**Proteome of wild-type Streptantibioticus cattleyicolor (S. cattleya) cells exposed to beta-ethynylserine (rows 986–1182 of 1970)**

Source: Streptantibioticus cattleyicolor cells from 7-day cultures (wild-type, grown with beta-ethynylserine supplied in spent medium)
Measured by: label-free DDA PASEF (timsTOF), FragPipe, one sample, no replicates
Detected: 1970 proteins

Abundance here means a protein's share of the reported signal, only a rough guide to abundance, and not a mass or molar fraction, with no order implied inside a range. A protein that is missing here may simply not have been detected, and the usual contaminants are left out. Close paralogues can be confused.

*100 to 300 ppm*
gene	protein
apeB	Probable M18 family aminopeptidase 2
aroK	Shikimate kinase
atpB	ATP synthase subunit a
coaD	Phosphopantetheine adenylyltransferase
cobQ	Cobyric acid synthase
gcvT	Aminomethyltransferase
infA	Translation initiation factor IF-1
lepA	Elongation factor 4
lexA	LexA repressor
mtnD	Acireductone dioxygenase
murQ	N-acetylmuramic acid 6-phosphate etherase
nnrE	Bifunctional NAD(P)H-hydrate repair enzyme
pcp	Pyrrolidone-carboxylate peptidase
pgl	6-phosphogluconolactonase
prmC	Release factor glutamine methyltransferase
purU	Formyltetrahydrofolate deformylase
pyrG	CTP synthase
rplR	Large ribosomal subunit protein uL18
rplW	Large ribosomal subunit protein uL23
rpsK	Small ribosomal subunit protein uS11
rpsR	Small ribosomal subunit protein bS18
rsmH	Ribosomal RNA small subunit methyltransferase H
SCATT_01000	Serine/threonine protein kinase
SCATT_03940	Iron-containing redox enzyme family protein
SCATT_04130	Uncharacterized protein
SCATT_05310	TlmR2
SCATT_05360	Endonuclease/exonuclease/phosphatase domain-containing protein
SCATT_07520	DUF397 domain-containing protein
SCATT_07570	Acyl-CoA synthetase
SCATT_07730	Dihydroxyacetone kinase subunit 2
SCATT_07860	DeoR family transcriptional regulator
SCATT_07870	Polyketide cyclase / dehydrase and lipid transport
SCATT_08120	Aldolase
SCATT_08400	Secondary thiamine-phosphate synthase enzyme
SCATT_08910	Gluconokinase
SCATT_09640	Pseudouridine synthase
SCATT_09870	YbhB/YbcL family Raf kinase inhibitor-like protein
SCATT_10140	Acetone carboxylase
SCATT_10360	FAD dependent oxidoreductase
SCATT_10710	Uncharacterized protein
SCATT_10870	Glutamine synthetase catalytic region
SCATT_11100	DUF3761 domain-containing protein
SCATT_11370	Pyruvate kinase
SCATT_11470	Epoxide hydrolase
SCATT_12130	Putative regulatory protein
SCATT_12420	HTH cro/C1-type domain-containing protein
SCATT_12570	Coenzyme Q-binding protein COQ10 START domain-containing protein
SCATT_12820	Putative pyridoxal-phosphate-dependent aminotransferase
SCATT_12920	Phage shock protein A, PspA
SCATT_13630	Beta-lactamase
SCATT_13650	Putative pterin-4-alpha-carbinolamine dehydratase
SCATT_13730	HTH cro/C1-type domain-containing protein
SCATT_14330	DUF6879 domain-containing protein
SCATT_14460	Acetyl-CoA acetyltransferase
SCATT_14800	Thiol-specific antioxidant protein
SCATT_14980	Dehydrogenase
SCATT_15060	Putative oxidoreductase
SCATT_15330	Carbohydrate kinase FGGY
SCATT_15380	Deoxyguanosinetriphosphate triphosphohydrolase-like protein
SCATT_15570	Dehydrogenase
SCATT_17990	DUF4328 domain-containing protein
SCATT_18110	Suppressor of fused-like domain-containing protein
SCATT_18470	Acyl-[acyl-carrier-protein] dehydrogenase MbtN
SCATT_19140	DUF445 domain-containing protein
SCATT_19310	Metallo-beta-lactamase domain-containing protein
SCATT_19390	Nicotinate phosphoribosyltransferase
SCATT_19480	Putative 4-hydroxyphenylpyruvate dioxygenase
SCATT_19560	Putative oxidoreductase
SCATT_19660	Malate oxidoreductase
SCATT_19860	non-specific serine/threonine protein kinase
SCATT_20000	Putative acetyltransferase
SCATT_20250	LPPG domain protein containing protein
SCATT_20260	F420-0--gamma-glutamyl ligase
SCATT_20510	Dipeptidase
SCATT_20550	Two-component system response regulator
SCATT_21630	TetR family transcriptional regulator
SCATT_22010	Phytanoyl-CoA dioxygenase
SCATT_22070	GntR-family regulator
SCATT_23280	D-aminoacylase
SCATT_23760	Transcriptional regulator
SCATT_23790	Integral membrane transport protein
SCATT_24090	Cold shock protein
SCATT_24360	Trehalose-6-phosphate synthase
SCATT_24410	Putative N-acetylglucosamine-6-phosphate deacetylase
SCATT_24520	Esterase
SCATT_24710	Pyridoxamine 5'-phosphate oxidase putative domain-containing protein
SCATT_25180	Putative LysM domain protein
SCATT_25310	Folate-binding protein
SCATT_25340	Sulfur reduction protein DsrE
SCATT_25680	Uncharacterized protein
SCATT_25800	Integral membrane protein
SCATT_26160	L-allo-threonine aldolase
SCATT_28440	DNA polymerase III subunit delta
SCATT_28970	D-amino acid oxidase
SCATT_29160	PD-(D/E)XK motif protein
SCATT_30180	Deferrochelatase
SCATT_30550	TetR family transcriptional regulator
SCATT_30980	Putative regulator protein
SCATT_31250	RNA polymerase sigma factor SigM
SCATT_31260	Protein kinase domain-containing protein
SCATT_31970	Putative ABC transporter ATP-binding protein
SCATT_32620	Cytochrome P450 protein
SCATT_32630	Non-ribosomal peptide synthetase
SCATT_32740	GAF domain-containing protein
SCATT_33140	Aldose 1-epimerase
SCATT_33170	DUF3151 domain-containing protein
SCATT_33270	Transcriptional regulator
SCATT_33320	Integral membrane protein
SCATT_33460	DUF8083 domain-containing protein
SCATT_33470	Valine dehydrogenase
SCATT_33560	DUF190 domain-containing protein
SCATT_33920	Putative tetR family regulator
SCATT_33940	Magnesium or manganese-dependent protein phosphatase
SCATT_35300	Protein kilB
SCATT_36840	Cobalamin B12-binding domain protein
SCATT_36860	Zinc finger SWIM domain protein
SCATT_37520	methylmalonyl-CoA mutase
SCATT_37710	Putative sugar ABC transporter permease protein
SCATT_37760	Putative restriction endonuclease domain-containing protein
SCATT_37980	Integral membrane protein
SCATT_38100	biotin--[biotin carboxyl-carrier protein] ligase
SCATT_38300	MarR family transcriptional regulator
SCATT_39250	MutT-family protein
SCATT_39260	Uncharacterized protein
SCATT_39620	BldKC, ABC transport system integral membrane protein
SCATT_40990	Putative phage repressor
SCATT_42250	CDP-glycerol:polyglycerol phosphate glycero-phosphotransferase
SCATT_42420	maltose alpha-D-glucosyltransferase
SCATT_42490	Putative glycosyl hydrolase
SCATT_43340	Uncharacterized protein
SCATT_44270	Uncharacterized protein
SCATT_44340	Signal peptidase I
SCATT_45470	Secreted protein
SCATT_45790	ADP-ribosylation/Crystallin J1
SCATT_46090	GCN5-related N-acetyltransferase
SCATT_46220	Inositol-1-monophosphatase
SCATT_46420	Trk system potassium uptake protein TrkA
SCATT_46480	Putative glycosyl hydrolase
SCATT_47130	Aminoglycoside phosphotransferase domain-containing protein
SCATT_47170	Putative ABC-type sulfate transporter periplasmic binding protein
SCATT_47360	Dioxygenase
SCATT_47810	Allantoinase
SCATT_47870	Glutathione peroxidase
SCATT_48600	PAS domain-containing protein
SCATT_49160	Acetyl/propionyl CoA carboxylase, alpha subunit
SCATT_49450	Conventional protein tyrosine phosphatase
SCATT_50940	Glyoxalase/bleomycin resistance protein/dioxygenase
SCATT_51200	Uncharacterized protein
SCATT_51460	Glycerol uptake facilitator protein
SCATT_51470	Glycerol operon regulatory protein
SCATT_51720	Transcriptional regulator protein-like protein
SCATT_51820	5'-3' exonuclease
SCATT_52640	Acetyltransferase
SCATT_52720	Acyl-CoA dehydrogenase
SCATT_53810	Peptidase M24
SCATT_53910	Epsilon-lysine acylase
SCATT_54080	Putative DNA-binding protein
SCATT_54270	VOC domain-containing protein
SCATT_56400	Monooxygenase FAD-binding protein
SCATT_56410	Proline iminopeptidase
SCATT_57040	Short-chain dehydrogenase/reductase SDR
SCATT_57170	TIGR03083 family protein
SCATT_p00760	Alcohol dehydrogenase
SCATT_p01870	Putative sugar uptake ABC transporter solute-binding protein
SCATT_p01930	Putative bifunctional hydroxylase/oxidoreductase
SCATT_p01960	Cupin type-2 domain-containing protein
SCATT_p02780	Proline racemase
SCATT_p03250	Putative methyltransferase
SCATT_p04100	Signal peptidase I
SCATT_p04280	Thioesterase protein
SCATT_p04590	Mycothiol-dependent maleylpyruvate isomerase metal-binding domain-containing protein
SCATT_p04770	D-alanyl-D-alanine carboxypeptidase
SCATT_p05100	Putative surface layer protein
SCATT_p06050	Regulatory protein
SCATT_p06350	Acetyltransferase
SCATT_p06630	Transcriptional regulator, XRE family
SCATT_p06760	Sugar isomerase (SIS)
SCATT_p07570	HTH-type transcriptional regulator alsR
SCATT_p08650	ABC transporter permease protein
SCATT_p09590	Putative 3-ketoacyl-acyl carrier protein oxidoreductase
SCATT_p09650	phospholipase C
SCATT_p09680	Integral membrane protein
SCATT_p10960	Uncharacterized protein
SCATT_p11140	Putative secreted protein
SCATT_p11220	Thioesterase II
SCATT_p11250	Amino acid adenylation domain-containing protein
SCATT_p11980	Ion channel subunit
SCATT_p12060	Hemerythrin-like domain-containing protein
SCATT_p12140	Amidase
SCATT_p12230	Maltokinase N-terminal cap domain-containing protein
SCATT_p13530	Phage tail protein
SCATT_p14400	ATP-grasp domain-containing protein
SCATT_p15840	Putative acetyltransferase
SCATT_p16610	NAD dependent epimerase/dehydratase family
SCATT_p16940	NAD-dependent epimerase/dehydratase
SCATT_p17260	Uncharacterized protein
whiA	Probable cell division protein WhiA